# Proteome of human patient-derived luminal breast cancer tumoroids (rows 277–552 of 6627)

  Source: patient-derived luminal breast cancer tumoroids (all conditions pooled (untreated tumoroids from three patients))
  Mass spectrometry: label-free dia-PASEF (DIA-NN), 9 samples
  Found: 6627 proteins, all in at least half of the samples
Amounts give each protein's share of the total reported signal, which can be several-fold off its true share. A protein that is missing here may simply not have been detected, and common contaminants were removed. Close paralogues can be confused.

277. CAPN1 Calpain-1 catalytic subunit [P07384]  660 ppm
278. PRKDC DNA-dependent protein kinase catalytic subunit [P78527]  660 ppm
279. HSD17B4 Peroxisomal multifunctional enzyme type 2 [P51659]  650 ppm
280. CA2 Carbonic anhydrase 2 [P00918]  650 ppm
281. TMEM109 Voltage-gated monoatomic cation channel TMEM109 [Q9BVC6]  650 ppm
282. RPS20 Small ribosomal subunit protein uS10 [P60866]  650 ppm
283. PSMA7 Proteasome subunit alpha type-7 [O14818]  650 ppm
284. CCT2 T-complex protein 1 subunit beta [P78371]  650 ppm
285. EEF1A1 Elongation factor 1-alpha 1 [P68104]  650 ppm
286. ALYREF THO complex subunit 4 [Q86V81]  640 ppm
287. HNRNPD Heterogeneous nuclear ribonucleoprotein D0 [Q14103]  640 ppm
288. NDUFS3 NADH dehydrogenase [ubiquinone] iron-sulfur protein 3, mitochondrial [O75489]  640 ppm
289. CS Citrate synthase, mitochondrial [O75390]  640 ppm
290. ANXA3 Annexin A3 [P12429]  640 ppm
291. PTBP1 Polypyrimidine tract-binding protein 1 [P26599]  640 ppm
292. PCBP2 Poly(rC)-binding protein 2 [Q15366]  640 ppm
293. ST13 Hsc70-interacting protein [P50502]  640 ppm
294. RPL12 Large ribosomal subunit protein uL11 [P30050]  640 ppm
295. ALDH7A1 Alpha-aminoadipic semialdehyde dehydrogenase [P49419]  640 ppm
296. MYL12B/MYL12A Myosin regulatory light chain 12B [O14950]  630 ppm
297. HMGCS2 Hydroxymethylglutaryl-CoA synthase, mitochondrial [P54868]  630 ppm
298. LARP1 La-related protein 1 [Q6PKG0]  630 ppm
299. PREP Prolyl endopeptidase [P48147]  630 ppm
300. PDCD6IP Programmed cell death 6-interacting protein [Q8WUM4]  630 ppm
301. SYNCRIP Heterogeneous nuclear ribonucleoprotein Q [O60506]  630 ppm
302. CLU Clusterin [P10909]  630 ppm
303. PSMA4 Proteasome subunit alpha type-4 [P25789]  630 ppm
304. MUC2 Mucin-2 [Q02817]  620 ppm, detected in 6 of 9
305. HNRNPM Heterogeneous nuclear ribonucleoprotein M [P52272]  620 ppm
306. RPS6 Small ribosomal subunit protein eS6 [P62753]  620 ppm
307. PGRMC1 Membrane-associated progesterone receptor component 1 [O00264]  620 ppm
308. ACTN1 Alpha-actinin-1 [P12814]  620 ppm
309. EIF2S1 Eukaryotic translation initiation factor 2 subunit 1 [P05198]  620 ppm
310. NDFIP1 NEDD4 family-interacting protein 1 [Q9BT67]  620 ppm, detected in 6 of 9
311. RARS1 Arginine--tRNA ligase, cytoplasmic [P54136]  620 ppm
312. SSR1 Translocon-associated protein subunit alpha [P43307]  620 ppm
313. FLNB Filamin-B [O75369]  620 ppm
314. SLC38A2 Sodium-coupled neutral amino acid symporter 2 [Q96QD8]  610 ppm, detected in 8 of 9
315. HADHA Trifunctional enzyme subunit alpha, mitochondrial [P40939]  610 ppm
316. IARS1 Isoleucine--tRNA ligase, cytoplasmic [P41252]  610 ppm
317. FDPS Farnesyl pyrophosphate synthase [P14324]  610 ppm
318. GSS Glutathione synthetase [P48637]  610 ppm
319. RAB1B Ras-related protein Rab-1B [Q9H0U4]  600 ppm
320. CBR1 Carbonyl reductase [NADPH] 1 [P16152]  600 ppm
321. FDXR NADPH:adrenodoxin oxidoreductase, mitochondrial [P22570]  590 ppm
322. ACTR1B Beta-centractin [P42025]  590 ppm
323. RPLP2 Large ribosomal subunit protein P2 [P05387]  590 ppm
324. RNH1 Ribonuclease inhibitor [P13489]  590 ppm
325. WDR1 WD repeat-containing protein 1 [O75083]  590 ppm
326. HNRNPA3 Heterogeneous nuclear ribonucleoprotein A3 [P51991]  590 ppm
327. PRDX5 Peroxiredoxin-5, mitochondrial [P30044]  590 ppm
328. CCT6A T-complex protein 1 subunit zeta [P40227]  590 ppm
329. MAOA Amine oxidase [flavin-containing] A [P21397]  590 ppm
330. PDCD6 Programmed cell death protein 6 [O75340]  590 ppm
331. CTNNA1 Catenin alpha-1 [P35221]  590 ppm
332. PSMA3 Proteasome subunit alpha type-3 [P25788]  590 ppm
333. JUP Junction plakoglobin [P14923]  590 ppm
334. GSTK1 Glutathione S-transferase kappa 1 [Q9Y2Q3]  590 ppm
335. SERPINB5 Serpin B5 [P36952]  590 ppm
336. RPL23A Large ribosomal subunit protein uL23 [P62750]  590 ppm
337. TCP1 T-complex protein 1 subunit alpha [P17987]  580 ppm
338. RPS18 Small ribosomal subunit protein uS13 [P62269]  580 ppm
339. CPNE3 Copine-3 [O75131]  580 ppm
340. FKBP4 Peptidyl-prolyl cis-trans isomerase FKBP4 [Q02790]  580 ppm
341. FBL rRNA 2'-O-methyltransferase fibrillarin [P22087]  580 ppm
342. COX7A2 Cytochrome c oxidase subunit 7A2, mitochondrial [P14406]  580 ppm
343. NIPSNAP1 Protein NipSnap homolog 1 [Q9BPW8]  580 ppm
344. FARSB Phenylalanine--tRNA ligase beta subunit [Q9NSD9]  580 ppm
345. VDAC2 Non-selective voltage-gated ion channel VDAC2 [P45880]  580 ppm
346. CRYZ Quinone oxidoreductase [Q08257]  570 ppm
347. LMAN1 Protein ERGIC-53 [P49257]  570 ppm
348. MPST 3-mercaptopyruvate sulfurtransferase [P25325]  570 ppm
349. PARK7 Parkinson disease protein 7 [Q99497]  570 ppm
350. RPL9 Large ribosomal subunit protein uL6 [P32969]  570 ppm
351. MYL9 Myosin regulatory light polypeptide 9 [P24844]  560 ppm
352. CAT Catalase [P04040]  560 ppm
353. VPS35 Vacuolar protein sorting-associated protein 35 [Q96QK1]  560 ppm
354. GARS1 Glycine--tRNA ligase [P41250]  560 ppm
355. LARS1 Leucine--tRNA ligase, cytoplasmic [Q9P2J5]  560 ppm
356. RAP1A Ras-related protein Rap-1A [P62834]  560 ppm
357. OGDH 2-oxoglutarate dehydrogenase complex component E1 [Q02218]  560 ppm
358. PAFAH1B2 Platelet-activating factor acetylhydrolase IB subunit alpha2 [P68402]  560 ppm
359. AAAS Aladin [Q9NRG9]  550 ppm
360. VARS1 Valine--tRNA ligase [P26640]  550 ppm
361. RPL38 Large ribosomal subunit protein eL38 [P63173]  550 ppm
362. RPL35A Large ribosomal subunit protein eL33 [P18077]  550 ppm
363. GFPT1 Glutamine--fructose-6-phosphate aminotransferase [isomerizing] 1 [Q06210]  550 ppm
364. THEM6 Protein THEM6 [Q8WUY1]  550 ppm
365. NME2 Nucleoside diphosphate kinase B [P22392]  540 ppm
366. TSNAX Translin-associated protein X [Q99598]  540 ppm
367. MARS1 Methionine--tRNA ligase, cytoplasmic [P56192]  540 ppm
368. CD63 CD63 antigen [P08962]  540 ppm
369. ANP32A Acidic leucine-rich nuclear phosphoprotein 32 family member A [P39687]  540 ppm
370. ACTR2 Actin-related protein 2 [P61160]  540 ppm
371. ILF3 Interleukin enhancer-binding factor 3 [Q12906]  540 ppm
372. TPM3 Tropomyosin alpha-3 chain [P06753]  540 ppm
373. PGRMC2 Membrane-associated progesterone receptor component 2 [O15173]  540 ppm
374. NIPSNAP2 Protein NipSnap homolog 2 [O75323]  540 ppm
375. SLC25A24 Mitochondrial adenyl nucleotide antiporter SLC25A24 [Q6NUK1]  540 ppm
376. APMAP Adipocyte plasma membrane-associated protein [Q9HDC9]  540 ppm
377. ERGIC1 Endoplasmic reticulum-Golgi intermediate compartment protein 1 [Q969X5]  540 ppm
378. PSMD6 26S proteasome non-ATPase regulatory subunit 6 [Q15008]  540 ppm
379. HEXB Beta-hexosaminidase subunit beta [P07686]  540 ppm
380. ALDH3A2 Aldehyde dehydrogenase family 3 member A2 [P51648]  540 ppm
381. HNRNPF Heterogeneous nuclear ribonucleoprotein F [P52597]  530 ppm
382. MTCH2 Mitochondrial carrier homolog 2 [Q9Y6C9]  530 ppm
383. ACAT1 Acetyl-CoA acetyltransferase, mitochondrial [P24752]  530 ppm
384. AARS1 Alanine--tRNA ligase, cytoplasmic [P49588]  530 ppm
385. NACA Nascent polypeptide-associated complex subunit alpha, muscle-specific form [E9PAV3]  530 ppm
386. SEPTIN2 Septin-2 [Q15019]  530 ppm
387. PAICS Bifunctional phosphoribosylaminoimidazole carboxylase/phosphoribosylaminoimidazole succinocarboxamide synthetase [P22234]  530 ppm
388. PSMA2 Proteasome subunit alpha type-2 [P25787]  530 ppm
389. CTSD Cathepsin D [P07339]  530 ppm
390. CAPZB F-actin-capping protein subunit beta [P47756]  520 ppm
391. DNPEP Aspartyl aminopeptidase [Q9ULA0]  520 ppm
392. FH Fumarate hydratase, mitochondrial [P07954]  520 ppm
393. SRSF4 Serine/arginine-rich splicing factor 4 [Q08170]  520 ppm
394. KRT20 Keratin, type I cytoskeletal 20 [P35900]  520 ppm
395. ILF2 Interleukin enhancer-binding factor 2 [Q12905]  520 ppm
396. CD9 CD9 antigen [P21926]  510 ppm
397. MLEC Malectin [Q14165]  510 ppm
398. PTMA Prothymosin alpha [P06454]  510 ppm
399. EIF6 Eukaryotic translation initiation factor 6 [P56537]  510 ppm
400. EIF3A Eukaryotic translation initiation factor 3 subunit A [Q14152]  510 ppm
401. SLC12A2 Solute carrier family 12 member 2 [P55011]  510 ppm
402. SLMAP Sarcolemmal membrane-associated protein [Q14BN4]  510 ppm
403. MOGS Mannosyl-oligosaccharide glucosidase [Q13724]  510 ppm
404. RPL8 Large ribosomal subunit protein uL2 [P62917]  500 ppm
405. UGT1A10 UDP-glucuronosyltransferase 1A10 [Q9HAW8]  500 ppm, detected in 6 of 9
406. ALDH3A1 Aldehyde dehydrogenase, dimeric NADP-preferring [P30838]  500 ppm, detected in 6 of 9
407. RAB2A Ras-related protein Rab-2A [P61019]  500 ppm
408. SSR4 Translocon-associated protein subunit delta [P51571]  500 ppm
409. RPS2 Small ribosomal subunit protein uS5 [P15880]  500 ppm
410. PCNA Proliferating cell nuclear antigen [P12004]  500 ppm
411. RPL19 Large ribosomal subunit protein eL19 [P84098]  500 ppm
412. HADH Hydroxyacyl-coenzyme A dehydrogenase, mitochondrial [Q16836]  500 ppm
413. DPP3 Dipeptidyl peptidase 3 [Q9NY33]  490 ppm
414. ASNS Asparagine synthetase [glutamine-hydrolyzing] [P08243]  490 ppm
415. RAB14 Ras-related protein Rab-14 [P61106]  490 ppm
416. TRIM25 E3 ubiquitin/ISG15 ligase TRIM25 [Q14258]  490 ppm
417. COPB1 Coatomer subunit beta [P53618]  490 ppm
418. ACLY ATP-citrate synthase [P53396]  490 ppm
419. HLA-A HLA class I histocompatibility antigen, A alpha chain [P04439]  490 ppm
420. SFPQ Splicing factor, proline- and glutamine-rich [P23246]  490 ppm
421. SUCLA2 Succinate--CoA ligase [ADP-forming] subunit beta, mitochondrial [Q9P2R7]  490 ppm
422. ALDH1B1 Aldehyde dehydrogenase X, mitochondrial [P30837]  490 ppm
423. UQCRC1 Cytochrome b-c1 complex subunit 1, mitochondrial [P31930]  480 ppm
424. SEC22B Vesicle-trafficking protein SEC22b [O75396]  480 ppm
425. ASPH Aspartyl/asparaginyl beta-hydroxylase [Q12797]  480 ppm
426. APRT Adenine phosphoribosyltransferase [P07741]  480 ppm
427. G6PD Glucose-6-phosphate 1-dehydrogenase [P11413]  480 ppm
428. HNRNPAB Heterogeneous nuclear ribonucleoprotein A/B [Q99729]  480 ppm
429. ALDH9A1 4-trimethylaminobutyraldehyde dehydrogenase [P49189]  480 ppm
430. TAPBP Tapasin [O15533]  480 ppm
431. ACADVL Very long-chain specific acyl-CoA dehydrogenase, mitochondrial [P49748]  480 ppm
432. EEF1D Elongation factor 1-delta [P29692]  480 ppm
433. SELENBP1 Methanethiol oxidase [Q13228]  480 ppm
434. DDX17 Probable ATP-dependent RNA helicase DDX17 [Q92841]  480 ppm
435. GLUD1 Glutamate dehydrogenase 1, mitochondrial [P00367]  480 ppm
436. HK1 Hexokinase-1 [P19367]  480 ppm
437. ARPC2 Actin-related protein 2/3 complex subunit 2 [O15144]  480 ppm
438. RBMX RNA-binding motif protein, X chromosome [P38159]  480 ppm
439. VAT1 Synaptic vesicle membrane protein VAT-1 homolog [Q99536]  470 ppm
440. CEACAM5 Cell adhesion molecule CEACAM5 [P06731]  470 ppm
441. EPRS1 Bifunctional glutamate/proline--tRNA ligase [P07814]  470 ppm
442. PA2G4 Proliferation-associated protein 2G4 [Q9UQ80]  470 ppm
443. COPA Coatomer subunit alpha [P53621]  470 ppm
444. UQCR10 Cytochrome b-c1 complex subunit 9 [Q9UDW1]  470 ppm
445. PSMC3 26S proteasome regulatory subunit 6A [P17980]  470 ppm
446. STIP1 Stress-induced-phosphoprotein 1 [P31948]  470 ppm
447. TMED4 Transmembrane emp24 domain-containing protein 4 [Q7Z7H5]  470 ppm
448. SUCLG2 Succinate--CoA ligase [GDP-forming] subunit beta, mitochondrial [Q96I99]  470 ppm
449. PSMB2 Proteasome subunit beta type-2 [P49721]  470 ppm
450. SERBP1 SERPINE1 mRNA-binding protein 1 [Q8NC51]  470 ppm
451. VPS26A Vacuolar protein sorting-associated protein 26A [O75436]  460 ppm
452. CRKL Crk-like protein [P46109]  460 ppm
453. MFSD10 Major facilitator superfamily domain-containing protein 10 [Q14728]  460 ppm
454. RPL26 Large ribosomal subunit protein uL24 [P61254]  460 ppm
455. COX6C Cytochrome c oxidase subunit 6C [P09669]  460 ppm
456. API5 Apoptosis inhibitor 5 [Q9BZZ5]  460 ppm
457. ASCC3 Activating signal cointegrator 1 complex subunit 3 [Q8N3C0]  460 ppm
458. OLFM4 Olfactomedin-4 [Q6UX06]  460 ppm
459. BZW2 eIF5-mimic protein 1 [Q9Y6E2]  460 ppm
460. EIF4A3 Eukaryotic initiation factor 4A-III [P38919]  460 ppm
461. ARF5 ADP-ribosylation factor 5 [P84085]  460 ppm
462. PPA1 Inorganic pyrophosphatase [Q15181]  460 ppm
463. DHX30 ATP-dependent RNA helicase DHX30 [Q7L2E3]  460 ppm
464. CKAP4 Cytoskeleton-associated protein 4 [Q07065]  460 ppm
465. OLA1 Obg-like ATPase 1 [Q9NTK5]  460 ppm
466. DLST Dihydrolipoyllysine-residue succinyltransferase component of 2-oxoglutarate dehydrogenase complex, mitochondrial [P36957]  460 ppm
467. NAP1L4 Nucleosome assembly protein 1-like 4 [Q99733]  460 ppm
468. EIF2S3 Eukaryotic translation initiation factor 2 subunit 3 [P41091]  460 ppm
469. FUS RNA-binding protein FUS [P35637]  460 ppm
470. HSD17B12 Very-long-chain 3-oxoacyl-CoA reductase [Q53GQ0]  450 ppm
471. EML2 Echinoderm microtubule-associated protein-like 2 [O95834]  450 ppm
472. RPL36 Large ribosomal subunit protein eL36 [Q9Y3U8]  450 ppm
473. AKR1C3 Aldo-keto reductase family 1 member C3 [P42330]  450 ppm
474. NOP58 Nucleolar protein 58 [Q9Y2X3]  450 ppm
475. RPL18A Large ribosomal subunit protein eL20 [Q02543]  450 ppm
476. COPB2 Coatomer subunit beta' [P35606]  450 ppm
477. LAP3 Cytosol aminopeptidase [P28838]  450 ppm
478. ASS1 Argininosuccinate synthase [P00966]  450 ppm
479. PSAT1 Phosphoserine aminotransferase [Q9Y617]  450 ppm
480. ANP32B Acidic leucine-rich nuclear phosphoprotein 32 family member B [Q92688]  450 ppm
481. DLD Dihydrolipoyl dehydrogenase, mitochondrial [P09622]  440 ppm
482. DIABLO Diablo IAP-binding mitochondrial protein [Q9NR28]  440 ppm
483. LRRC59 Leucine-rich repeat-containing protein 59 [Q96AG4]  440 ppm
484. COMT Catechol O-methyltransferase [P21964]  440 ppm
485. ANXA13 Annexin A13 [P27216]  440 ppm, detected in 6 of 9
486. NPEPPS Puromycin-sensitive aminopeptidase [P55786]  440 ppm
487. DDX1 ATP-dependent RNA helicase DDX1 [Q92499]  440 ppm
488. APEX1 DNA repair nuclease/redox regulator APEX1 [P27695]  440 ppm
489. GPD2 Glycerol-3-phosphate dehydrogenase, mitochondrial [P43304]  440 ppm
490. CYRIB CYFIP-related Rac1 interactor B [Q9NUQ9]  440 ppm
491. STT3A Dolichyl-diphosphooligosaccharide--protein glycosyltransferase subunit STT3A [P46977]  440 ppm
492. MAT2A S-adenosylmethionine synthase isoform type-2 [P31153]  440 ppm
493. PSMC5 26S proteasome regulatory subunit 8 [P62195]  440 ppm
494. EEF1B2 Elongation factor 1-beta [P24534]  440 ppm
495. RUVBL2 RuvB-like 2 [Q9Y230]  440 ppm
496. TRAPPC12 Trafficking protein particle complex subunit 12 [Q8WVT3]  440 ppm
497. HMGB2 High mobility group protein B2 [P26583]  430 ppm
498. CYB5B Cytochrome b5 type B [O43169]  430 ppm
499. MOCOS Molybdenum cofactor sulfurase [Q96EN8]  430 ppm
500. SNRPD3 Small nuclear ribonucleoprotein Sm D3 [P62318]  430 ppm
501. HSPA4L Heat shock 70 kDa protein 4L [O95757]  420 ppm
502. TM9SF3 Transmembrane 9 superfamily member 3 [Q9HD45]  420 ppm
503. UBE2N Ubiquitin-conjugating enzyme E2 N [P61088]  420 ppm
504. RUVBL1 RuvB-like 1 [Q9Y265]  420 ppm
505. RPS14 Small ribosomal subunit protein uS11 [P62263]  420 ppm
506. PPP1CB Serine/threonine-protein phosphatase PP1-beta catalytic subunit [P62140]  420 ppm
507. PARP1 Poly [ADP-ribose] polymerase 1 [P09874]  420 ppm
508. RO60 RNA-binding protein RO60 [P10155]  420 ppm
509. PSMD3 26S proteasome non-ATPase regulatory subunit 3 [O43242]  420 ppm
510. UQCRH Cytochrome b-c1 complex subunit 6, mitochondrial [P07919]  420 ppm
511. ETF1 Eukaryotic peptide chain release factor subunit 1 [P62495]  420 ppm
512. SF3B3 Splicing factor 3B subunit 3 [Q15393]  420 ppm
513. LMNB1 Lamin-B1 [P20700]  410 ppm
514. ADPRS ADP-ribosylhydrolase ARH3 [Q9NX46]  410 ppm
515. NDUFS2 NADH dehydrogenase [ubiquinone] iron-sulfur protein 2, mitochondrial [O75306]  410 ppm
516. DCXR L-xylulose reductase [Q7Z4W1]  410 ppm
517. CES2 Cocaine esterase [O00748]  410 ppm
518. PPP2CB Serine/threonine-protein phosphatase 2A catalytic subunit beta isoform [P62714]  410 ppm
519. TXNDC5 Thioredoxin domain-containing protein 5 [Q8NBS9]  410 ppm
520. SEC61A1 Protein transport protein Sec61 subunit alpha isoform 1 [P61619]  410 ppm
521. ATP2A2 Sarcoplasmic/endoplasmic reticulum calcium ATPase 2 [P16615]  410 ppm
522. SLC25A1 Tricarboxylate transport protein, mitochondrial [P53007]  410 ppm
523. S100A11 Protein S100-A11 [P31949]  410 ppm
524. EPB41L2 Band 4.1-like protein 2 [O43491]  410 ppm
525. SUB1 Activated RNA polymerase II transcriptional coactivator p15 [P53999]  410 ppm
526. YBX1 Y-box-binding protein 1 [P67809]  400 ppm
527. TMEM205 Transmembrane protein 205 [Q6UW68]  400 ppm
528. SDHA Succinate dehydrogenase [ubiquinone] flavoprotein subunit, mitochondrial [P31040]  400 ppm
529. NDUFS1 NADH-ubiquinone oxidoreductase 75 kDa subunit, mitochondrial [P28331]  400 ppm
530. PCBD1 Pterin-4-alpha-carbinolamine dehydratase [P61457]  400 ppm
531. DLAT Dihydrolipoyllysine-residue acetyltransferase component of pyruvate dehydrogenase complex, mitochondrial [P10515]  400 ppm
532. G3BP1 Ras GTPase-activating protein-binding protein 1 [Q13283]  400 ppm
533. ARF4 ADP-ribosylation factor 4 [P18085]  400 ppm
534. STOM Stomatin [P27105]  400 ppm
535. RNPEP Aminopeptidase B [Q9H4A4]  400 ppm
536. EIF3H Eukaryotic translation initiation factor 3 subunit H [O15372]  400 ppm
537. PSMD11 26S proteasome non-ATPase regulatory subunit 11 [O00231]  400 ppm
538. BAX Apoptosis regulator BAX [Q07812]  400 ppm
539. RAB11A Ras-related protein Rab-11A [P62491]  400 ppm
540. GGH Gamma-glutamyl hydrolase [Q92820]  400 ppm
541. TTLL12 Tubulin--tyrosine ligase-like protein 12 [Q14166]  400 ppm
542. PROM1 Prominin-1 [O43490]  400 ppm
543. VKORC1 Vitamin K epoxide reductase complex subunit 1 [Q9BQB6]  400 ppm
544. CCT7 T-complex protein 1 subunit eta [Q99832]  400 ppm
545. PSMC1 26S proteasome regulatory subunit 4 [P62191]  400 ppm
546. FUCA1 Tissue alpha-L-fucosidase [P04066]  400 ppm
547. UGT1A1 UDP-glucuronosyltransferase 1A1 [P22309]  400 ppm, detected in 6 of 9
548. ABCE1 ATP-binding cassette sub-family E member 1 [P61221]  400 ppm
549. ETFA Electron transfer flavoprotein subunit alpha, mitochondrial [P13804]  400 ppm
550. CAPNS1 Calpain small subunit 1 [P04632]  400 ppm
551. QARS1 Glutamine--tRNA ligase [P47897]  400 ppm
552. LACTB2 Endoribonuclease LACTB2 [Q53H82]  400 ppm